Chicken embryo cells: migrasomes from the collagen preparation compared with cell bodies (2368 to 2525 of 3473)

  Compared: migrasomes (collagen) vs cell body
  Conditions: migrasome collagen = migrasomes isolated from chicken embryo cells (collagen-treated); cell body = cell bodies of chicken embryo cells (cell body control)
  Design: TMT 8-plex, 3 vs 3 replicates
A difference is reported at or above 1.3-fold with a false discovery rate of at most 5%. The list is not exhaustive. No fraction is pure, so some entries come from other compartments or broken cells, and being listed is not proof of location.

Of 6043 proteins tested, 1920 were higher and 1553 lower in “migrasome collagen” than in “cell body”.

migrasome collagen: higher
Gene name,Description,Fold change,Same direction in
FKBP14,Peptidylprolyl isomerase,2x,3/3
RPL18A,60S ribosomal protein L18a,2x,3/3
C1QTNF6,C1q domain-containing protein,2x,3/3
ANXA11,Annexin,2x,3/3
RPL36,Large ribosomal subunit protein eL36,2x,3/3
SH3BP4,Uncharacterized protein,2x,3/3
GGH,Folate gamma-glutamyl hydrolase,2x,3/3
SLC38A7,Solute carrier family 38 member 7,2x,3/3
EIF2AK3,Protein kinase domain-containing protein,2x,3/3
CTSA,Carboxypeptidase,2x,3/3
KIAA1109,FSA_C domain-containing protein,2x,3/3
PHLDB2,PH domain-containing protein,2x,3/3
TMEM63A,Uncharacterized protein,2x,3/3
CCNY,CYCLIN domain-containing protein,2x,3/3
LBP,Lipopolysaccharide-binding protein,2x,3/3
TYRO3,Tyrosine-protein kinase receptor TYRO3,2x,3/3
A0A3Q2TY85,Uncharacterized protein,2x,3/3
TAOK1,Protein kinase domain-containing protein,2x,3/3
ADCY9,Adenylate cyclase type 9,2x,3/3
RIC8A,Chaperone Ric-8A,2x,3/3
AHNAK2,PDZ domain-containing protein,2x,3/3
H6PD,Uncharacterized protein,2x,3/3
TNFAIP2,Uncharacterized protein,2x,3/3
PTPRE,Uncharacterized protein,2x,3/3
APP,,2x,3/3
cRac1A,small monomeric GTPase,2x,3/3
H3-I,Histone H3.2,2x,3/3
ARSA,Sulfatase domain-containing protein,2x,3/3
TTYH3,Protein tweety homolog,2x,3/3
A0A1D5PCD2,A2M_recep domain-containing protein,2x,3/3
JAK1,Tyrosine-protein kinase,2x,3/3
CYP39A1,Uncharacterized protein,2x,3/3
TMEM63C,Uncharacterized protein,2x,3/3
RAB35,Uncharacterized protein,2x,3/3
GLB1L,Acid beta-galactosidase,2x,3/3
CPNE3,Uncharacterized protein,2x,3/3
RDX,Radixin,2x,3/3
CATHL3,Cathelicidin-3,2x,3/3
SLCO2B1,Solute carrier organic anion transporter family member,2x,3/3
F1NIS2,Transmembrane protein 119,2x,3/3
ABCA2,Uncharacterized protein,2x,3/3
E1BTB7,C1q domain-containing protein,2x,3/3
COX7A2,Uncharacterized protein,2x,3/3
PLBD2,Phospholipase B-like,2x,3/3
P09540,"Myosin light chain, embryonic",2x,3/3
LOC112530215,Sema domain-containing protein,2x,3/3
C3H1ORF198,DUF4706 domain-containing protein,2x,3/3
TTC7B,Uncharacterized protein,2x,3/3
ST7L,Suppressor of tumorigenicity 7 protein-like,2x,3/3
NFIA,Nuclear factor 1,2x,3/3
EHHADH,Enoyl-CoA hydratase,2x,3/3
S100A13,S_100 domain-containing protein,2x,3/3
TOMM40L,Uncharacterized protein,2x,3/3
A0A1D5PME9,Leucine rich repeat containing 15,2x,3/3
SLC25A36,Solute carrier family 25 member 36,2x,3/3
FGFR2,Fibroblast growth factor receptor,2x,3/3
ANTXR1,VWFA domain-containing protein,2x,3/3
GALNT12,Polypeptide N-acetylgalactosaminyltransferase,2x,3/3
RPL7A,Large ribosomal subunit protein eL8,2x,3/3
S100A10,Protein S100-A10,2x,3/3
BASP1,Brain acid soluble protein 1 homolog,2x,3/3
SLC35B2,Solute carrier family 35 member B2,2x,3/3
AMHR2,TGF-beta receptor type-2,2x,3/3
PCMT1L,Protein-L-isoaspartate O-methyltransferase,2x,3/3
BTD,CN hydrolase domain-containing protein,2x,3/3
CASK,Uncharacterized protein,1.9x,3/3
DDR2,Receptor protein-tyrosine kinase,1.9x,3/3
PSAP,Prosaposin,1.9x,3/3
NT5M,Uncharacterized protein,1.9x,3/3
WDR20,WD_REPEATS_REGION domain-containing protein,1.9x,3/3
CCDC61,Coiled-coil domain-containing protein 61,1.9x,3/3
FRAS1,Uncharacterized protein,1.9x,3/3
ZDHHC15,Palmitoyltransferase,1.9x,3/3
YIPF3,Protein YIPF3,1.9x,3/3
MFSD5,Major facilitator superfamily domain-containing protein 5,1.9x,3/3
LPCAT2,Uncharacterized protein,1.9x,3/3
ACOX2,Acyl-coenzyme A oxidase,1.9x,3/3
ANXA2,Annexin A2,1.9x,3/3
MOGAT2,Acyltransferase,1.9x,3/3

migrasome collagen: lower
Gene name,Protein name,Fold change,Same direction in
MED22,Mediator of RNA polymerase II transcription subunit 22,1.5x,3/3
HDAC2,Histone deacetylase 2,1.5x,3/3
GTF2E2,Transcription initiation factor IIE subunit beta,1.5x,3/3
USP5,Ubiquitin carboxyl-terminal hydrolase,1.5x,3/3
HSPH1,Heat shock 110 kDa protein,1.5x,3/3
RAVER2,Uncharacterized protein,1.5x,3/3
RTCB,RNA-splicing ligase RtcB homolog,1.5x,3/3
ILKAP,PPM-type phosphatase domain-containing protein,1.5x,3/3
OTUD4,Ubiquitinyl hydrolase 1,1.4x,3/3
PUM3,PUM-HD domain-containing protein,1.4x,3/3
A0A3Q2U664,Uncharacterized protein,1.4x,3/3
ME1,Malic enzyme,1.4x,3/3
UCHL3,Ubiquitin carboxyl-terminal hydrolase,1.4x,3/3
TMEM199,Uncharacterized protein,1.4x,3/3
NUDC,Nuclear migration protein nudC,1.4x,3/3
EXOSC2,Ribosomal RNA-processing protein 4,1.4x,3/3
REL,Proto-oncogene c-Rel,1.4x,3/3
A0A1D5PVL8,Uncharacterized protein,1.4x,3/3
CRYM,Ketimine reductase mu-crystallin,1.4x,3/3
KPNA4,Importin subunit alpha,1.4x,3/3
LCMT1,[Phosphatase 2A protein]-leucine-carboxy methyltransferase 1,1.4x,3/3
CAPRIN1,Cytoplasmic activation-proliferation-associated protein 1,1.4x,3/3
RPA2,RPA_C domain-containing protein,1.4x,3/3
KYAT3,Cysteine-S-conjugate beta-lyase 2,1.4x,3/3
TIMM8A,Mitochondrial import inner membrane translocase subunit,1.4x,3/3
CASP6,Caspase-6,1.4x,3/3
KIAA1429,VIR_N domain-containing protein,1.4x,3/3
ELMO3,ELMO domain-containing protein,1.4x,3/3
UFL1,E3 UFM1-protein ligase 1,1.4x,3/3
SUB1,Activated RNA polymerase II transcriptional coactivator p15,1.4x,3/3
A0A3Q2TYT6,PHD-type domain-containing protein,1.4x,3/3
GSPT2,Tr-type G domain-containing protein,1.4x,3/3
LTV1,Protein LTV1 homolog,1.4x,3/3
PAPSS2,3'-phosphoadenosine-5'-phosphosulfate synthase,1.4x,3/3
EIF2B,Eukaryote initiation factor 2 beta,1.4x,3/3
SRPK1,Protein kinase domain-containing protein,1.4x,3/3
AOX1,Aldehyde oxidase,1.4x,3/3
MTSS1,Uncharacterized protein,1.4x,3/3
XRCC4,Uncharacterized protein,1.4x,3/3
NTPCR,Nucleoside-triphosphatase,1.4x,3/3
UHRF2,RING-type E3 ubiquitin transferase,1.4x,3/3
BTAF1,Uncharacterized protein,1.4x,3/3
UBFD1,Ubiquitin-like domain-containing protein,1.4x,3/3
LOC107050371,Uncharacterized protein,1.4x,3/3
SULT1E1,Sulfotransferase,1.4x,3/3
SKIV2L2,Uncharacterized protein,1.4x,3/3
CASP7,Caspase-7,1.4x,3/3
ACAT2,Uncharacterized protein,1.4x,3/3
ATG101,Autophagy-related protein 101,1.4x,3/3
FBXO21,YccV-like domain-containing protein,1.4x,3/3
PLA2G6,Uncharacterized protein,1.4x,3/3
DCAF13,DDB1- and CUL4-associated factor 13,1.4x,3/3
SH3KBP1,Uncharacterized protein,1.4x,3/3
NFATC3,RHD domain-containing protein,1.4x,3/3
E1BRV1,Zinc finger ZZ-type and EF-hand domain containing 1,1.4x,3/3
DUSP12,Protein-tyrosine-phosphatase,1.4x,3/3
TUBB2A,Tubulin beta chain,1.4x,3/3
UCHL5,Ubiquitin carboxyl-terminal hydrolase,1.4x,3/3
ATPIF1,Uncharacterized protein,1.4x,3/3
CDK5RAP3,Uncharacterized protein,1.4x,3/3
FNBP1,Uncharacterized protein,1.4x,3/3
EFTUD2,116 kDa U5 small nuclear ribonucleoprotein component,1.4x,3/3
KPNA5,IBB domain-containing protein,1.4x,3/3
ZFP36L2,Uncharacterized protein,1.4x,3/3
MCRIP1,Mapk-regulated corepressor-interacting protein 1,1.4x,3/3
CMAS,N-acylneuraminate cytidylyltransferase,1.4x,3/3
POLR2L,"DNA-directed RNA polymerases I, II, and III subunit RPABC5",1.4x,3/3
LSM8,U6 snRNA-associated Sm-like protein LSm8,1.4x,3/3
ERI1,SAP domain-containing protein,1.4x,3/3
DNMBP,Dynamin-binding protein,1.4x,3/3
DAPK1,Non-specific serine/threonine protein kinase,1.4x,3/3
CSNK1E,Casein kinase I isoform epsilon,1.4x,3/3
NOB1,RNA-binding protein NOB1,1.4x,3/3
NUDT2,Bis(5'-nucleosyl)-tetraphosphatase [asymmetrical],1.4x,3/3
ETFA,Electron transfer flavoprotein subunit alpha,1.4x,3/3
MRTO4,Ribosome assembly factor mrt4,1.4x,3/3
EMG1,Uncharacterized protein,1.4x,3/3
TXN2,Thioredoxin domain-containing protein,1.4x,3/3
RUFY3,Uncharacterized protein,1.4x,3/3